## Transgelin (TAGLN2), Oryctolagus cuniculus

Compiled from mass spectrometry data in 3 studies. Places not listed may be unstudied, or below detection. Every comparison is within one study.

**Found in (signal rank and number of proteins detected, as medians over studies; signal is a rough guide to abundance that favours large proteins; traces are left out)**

* heart left ventricle  rank 460 of 4300 (1 study)
* seminal plasma  rank 240 of 460 (1 study)

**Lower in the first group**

* 6 weeks after Schistosoma japonicum infection vs before infection, in serum of New Zealand rabbits depleted of albumin and IgG: 3.1-fold (n=3, technical repeats)